**Homo sapiens SLC25A15 – Mitochondrial ornithine transporter 1 (entries 1 to 171 of 343)**

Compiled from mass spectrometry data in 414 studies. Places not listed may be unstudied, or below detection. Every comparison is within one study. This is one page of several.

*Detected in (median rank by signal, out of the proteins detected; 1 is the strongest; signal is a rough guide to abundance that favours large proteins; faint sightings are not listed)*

jejunal enterocytes  no. 870 of 6200 (1 study)
hepatocytes  no. 690 of 3500 (7 studies, 490 to 950)
liver spheroids  no. 740 of 3700 (2 studies, 560 to 920)
SK-MEL-239 cells  no. 870 of 4700 (1 study)
hepatocyte spheroids  no. 740 of 3200 (3 studies, 720 to 920)
liver  no. 910 of 4800 (18 studies, middle half 720 to 1200)
oocytes  no. 620 of 1900 (1 study)
primary hepatocytes  no. 1100 of 4900 (3 studies, 600 to 1100)
Huh7 cells (Homo sapiens with Severe acute respiratory syndrome coronavirus 2)  no. 1400 of 7600 (1 study)
2-cell embryo  no. 1200 of 6100 (1 study)
patient-derived tumoroids  no. 1400 of 6600 (1 study)
AGS cells  no. 1300 of 5300 (3 studies, 980 to 4400)
jejunal mucosa  no. 1400 of 6400 (1 study)
prostate cancer organoids  no. 1700 of 7100 (1 study)
Huh7 cells (Homo sapiens with MERS coronavirus)  no. 1700 of 6900 (1 study)
OV231 cells  no. 1700 of 7200 (1 study)
germinal vesicle oocytes  no. 1700 of 6000 (1 study)
bladder cancer cell lines  no. 1500 of 4900 (1 study)
proximal tubular epithelial cells  no. 1800 of 6400 (1 study)
LNCaP cells  no. 1800 of 6300 (5 studies, 1600 to 4000)
293T cells  no. 2000 of 7600 (1 study)
293T cells (Homo sapiens with Severe acute respiratory syndrome coronavirus 2)  no. 2000 of 7600 (1 study)
ovarian carcinoma  no. 1600 of 4400 (1 study)
SW1463 cells  no. 2300 of 8600 (1 study)
neural progenitor cells  no. 2200 of 7500 (2 studies, 1400 to 3000)
HMC3 cells  no. 2400 of 8200 (1 study)
CD4+ T cells  no. 2300 of 7700 (1 study)
blood platelets  no. 1200 of 1900 (1 study)
HT-1080 cells  no. 2500 of 8500 (2 studies, 1700 to 3300)
HepG2 cells  no. 2400 of 7400 (14 studies, middle half 2000 to 2900)
ovarian clear cell carcinoma cells  no. 2200 of 6100 (1 study)
sperm  no. 2000 of 5000 (4 studies, 1500 to 2900)
KM12SM cells  no. 2300 of 6700 (1 study)
platelets  no. 1700 of 3500 (5 studies, 880 to 2200)
granulosa cells  no. 1800 of 4000 (2 studies, 630 to 3000)
Huh7 cells (Homo sapiens with SARS coronavirus)  no. 2300 of 6500 (1 study)
diffuse intrinsic pontine glioma cells  no. 1800 of 3800 (1 study)
Caco-2 cells  no. 2100 of 5200 (3 studies, 1800 to 3500)
BE(2)-C cells  no. 2500 of 7400 (1 study)
bile duct  no. 2000 of 4600 (1 study)
KM12C cells  no. 2500 of 6800 (1 study)
metastatic pancreatic ductal adenocarcinoma tumor  no. 2500 of 7000 (1 study)
tumor pericytes  no. 2300 of 5600 (1 study)
MKN45 cells  no. 1500 of 2400 (1 study)
KYSE-270 cells  no. 2800 of 8300 (1 study)
OCI-Ly1 cells  no. 2700 of 7900 (1 study)
liver metastasis  no. 2600 of 7000 (1 study)
pancreatic cancer cells  no. 2000 of 4000 (1 study)
MIA PaCa-2 cells  no. 2600 of 6800 (5 studies, 2000 to 3200)
NCI-H292 cells  no. 2400 of 6000 (1 study)
intestinal organoid monolayers (Homo sapiens with microbial community)  no. 2500 of 6300 (1 study)
KM12L4a cells  no. 2400 of 5600 (1 study)
MEG-01 cells  no. 2800 of 7300 (2 studies, 2600 to 3000)
LS180 cells  no. 3500 of 11000 (1 study)
occipital artery  no. 2200 of 4200 (1 study)
HepAD38 cells  no. 2200 of 4400 (1 study)
Calu-3 cells  no. 2900 of 7400 (2 studies, 2800 to 3000)
SW1990 cells  no. 2800 of 7000 (1 study)
OE19 cells  no. 1900 of 3200 (1 study)
UM-UC-3 cells  no. 2500 of 5200 (1 study)
NCI-H2030 cells  no. 2700 of 6200 (1 study)
iPSC-derived dopaminergic neurons  no. 3300 of 8800 (1 study)
Huh7 cells  no. 3000 of 7400 (9 studies, middle half 1800 to 4500)
SW480 cells  no. 3100 of 7700 (4 studies, 2800 to 4000)
MCF-7 cells  no. 2800 of 6400 (19 studies, middle half 2100 to 3300)
Calu-3 cells (Homo sapiens with Severe acute respiratory syndrome coronavirus 2)  no. 3000 of 7400 (3 studies, 2800 to 3300)
TT cells  no. 3200 of 8100 (1 study)
exocrine pancreas  no. 2700 of 5800 (2 studies, 2300 to 3100)
OV81.2 cells  no. 3000 of 7200 (1 study)
MRC-5 cells  no. 2100 of 3500 (1 study)
HUVEC-CS cells  no. 2700 of 5900 (1 study)
HT-29 cells  no. 3100 of 7500 (5 studies, 1700 to 4800)
SU.86.86 cells  no. 3200 of 7900 (1 study)
cultured cancer cells  no. 3300 of 8300 (1 study)
SH-SY5Y cells  no. 3100 of 7500 (11 studies, middle half 2800 to 3500)
skin tumor  no. 2900 of 6500 (1 study)
GP2d cells  no. 2900 of 6200 (1 study)
HAP1 cells  no. 3100 of 7100 (10 studies, middle half 2500 to 3500)
AMO-1 cells  no. 2700 of 5300 (1 study)
A549-hACE2 cells (Homo sapiens with Severe acute respiratory syndrome coronavirus 2)  no. 3000 of 6700 (1 study)
blood  no. 2200 of 3400 (1 study)
A549 cells (Homo sapiens with Influenza B virus)  no. 2700 of 5300 (1 study)
A375 cells  no. 2900 of 6100 (9 studies, middle half 2500 to 3800)
A549-hACE2 cells  no. 3100 of 6700 (1 study)
SK-MEL-147 cells  no. 3300 of 8000 (1 study)
N/TERT-1 keratinocytes  no. 3100 of 6900 (1 study)
ML-2 cells  no. 2900 of 5800 (1 study)
MCF10A cells  no. 3200 of 7300 (4 studies, 2400 to 5100)
SK-N-BE(2) cells  no. 3100 of 6800 (2 studies, 2500 to 3700)
OMM2.3 cells  no. 2200 of 3300 (1 study)
DLD-1 cells  no. 3600 of 8900 (3 studies, 2600 to 4900)
SW620 cells  no. 3100 of 6700 (2 studies)
KCNR cells  no. 3600 of 8700 (1 study)
A549 cells (Homo sapiens with Influenza A virus)  no. 3500 of 8600 (3 studies, 2900 to 4200)
soleus muscle  no. 2900 of 5800 (1 study)
NALM-6 cells  no. 3500 of 8100 (1 study)
prostate cancer cells  no. 3800 of 9600 (1 study)
NCI-H1568 cells  no. 3300 of 7200 (1 study)
peripheral blood mononuclear cells  no. 3200 of 6500 (2 studies, 3000 to 3300)
cholangiocytes  no. 3400 of 7500 (1 study)
Ishikawa cells  no. 3300 of 6800 (1 study)
mobilized peripheral blood CD34+ cells  no. 3600 of 8300 (1 study)
MEL202 R625G-DEG cells  no. 3500 of 7900 (1 study)
MM.1S cells  no. 3300 of 6800 (3 studies, 3000 to 5200)
pancreatic tumor  no. 3600 of 8200 (2 studies, 2800 to 4400)
pancreatic islets  no. 2700 of 4700 (1 study)
NT2-D1 cells  no. 2800 of 5000 (1 study)
Caco-2 cells (Homo sapiens with Severe acute respiratory syndrome coronavirus 2)  no. 3500 of 7400 (1 study)
colorectal cancer organoids  no. 3200 of 6400 (1 study)
LS1034 cells  no. 3600 of 7900 (1 study)
WM239A cells  no. 3400 of 7200 (1 study)
C-28/I2 cells  no. 2500 of 3800 (1 study)
KM12 cells  no. 3300 of 6700 (1 study)
VL-17A cells  no. 3200 of 6100 (1 study)
143B cells  no. 2800 of 4500 (1 study)
MV4-11 cells  no. 3500 of 7400 (3 studies, 2300 to 5900)
leukemic stem/progenitor cells  no. 3600 of 7800 (1 study)
aortic endothelial cells  no. 3800 of 8600 (1 study)
liver endothelial cells  no. 3800 of 8400 (1 study)
A2780 cells  no. 3600 of 7600 (2 studies, 3400 to 3800)
U2OS cells  no. 3400 of 6700 (7 studies, 2300 to 5400)
glioblastoma cells  no. 3500 of 7200 (1 study)
embryoid bodies  no. 3600 of 7200 (1 study)
ME-1 cells  no. 3200 of 5800 (1 study)
OVCAR-3 cells  no. 3900 of 8700 (2 studies, 3100 to 4700)
SET-2 cells  no. 3300 of 5900 (1 study)
iPSC-derived astrocytes  no. 3300 of 6000 (2 studies, 3200 to 3400)
gastric cancer cell lines  no. 3700 of 7500 (1 study)
iPSC-derived neurons  no. 3800 of 8100 (3 studies, 2500 to 4400)
A431 cells  no. 3800 of 8000 (2 studies, 2900 to 4800)
HEL cells  no. 3200 of 5500 (1 study)
PSN1 cells  no. 4100 of 8900 (1 study)
SNU-C5 cells (Homo sapiens with Escherichia coli)  no. 4100 of 9100 (1 study)
cardiac endothelial cells  no. 4000 of 8400 (1 study)
1321N1 cells  no. 4500 of 11000 (1 study)
BT-549 cells  no. 3700 of 7200 (2 studies, 3600 to 3800)
D283 Med cells  no. 4300 of 9600 (1 study)
GSC456 glioblastoma stem cells  no. 3700 of 7000 (1 study)
blood outgrowth endothelial cells  no. 4000 of 8300 (1 study)
iPSC-derived macrophages  no. 4200 of 9100 (1 study)
lung endothelial cells  no. 4100 of 8500 (1 study)
iPSC-derived endothelial cells  no. 3600 of 6700 (1 study)
THP-1 cells  no. 3500 of 6100 (8 studies, middle half 3300 to 3700)
SNU-C5 cells  no. 4000 of 8000 (1 study)
PEO1 cells  no. 3500 of 6300 (1 study)
intestinal epithelial cell monolayers  no. 3300 of 5500 (1 study)
exocrine pancreas parenchyma  no. 3400 of 5900 (1 study)
SUM159PT cells  no. 3300 of 5500 (3 studies, 3000 to 4400)
HUVEC  no. 4100 of 8500 (3 studies, 3900 to 5300)
NB1 cells  no. 4100 of 8300 (2 studies, 4000 to 4300)
HEK293T cells  no. 3800 of 7100 (13 studies, middle half 2800 to 4500)
brain endothelial cells  no. 4200 of 8500 (1 study)
Flp-In T-REx 293 cells  no. 4100 of 8300 (1 study)
MAST109 cells  no. 4300 of 8700 (1 study)
HEK293 Flp-In cells  no. 4200 of 8400 (1 study)
colorectal tumor  no. 4600 of 10000 (1 study)
VCaP cells  no. 3800 of 7100 (1 study)
jejunal enteroids  no. 3800 of 6700 (1 study)
peripheral blood leukemia cells  no. 3400 of 5600 (3 studies, 3300 to 3500)
kidney cortex  no. 3600 of 6200 (1 study)
induced neurons  no. 4300 of 8700 (2 studies, 3800 to 4700)
THP-1 macrophages  no. 3400 of 5600 (2 studies, 3200 to 3700)
SKM-1 cells  no. 3600 of 6000 (1 study)
Merkel cell carcinoma xenograft tumor (Homo sapiens with Mus musculus)  no. 4800 of 11000 (1 study)
kidney endothelial cells  no. 4300 of 8500 (1 study)
22Rv1 cells  no. 3400 of 5200 (3 studies, 2900 to 3500)
OVCAR-8 cells  no. 3800 of 6600 (1 study)
THP-1 cells (Homo sapiens with Semliki Forest virus)  no. 3300 of 4900 (1 study)
A549 cells (Homo sapiens with Simian adenovirus Y25 with Severe acute respiratory syndrome coronavirus 2)  no. 3700 of 6400 (1 study)
HaCaT cells  no. 3900 of 7100 (4 studies, 1400 to 4900)
HCT116 cells  no. 3900 of 7000 (12 studies, middle half 3600 to 4100)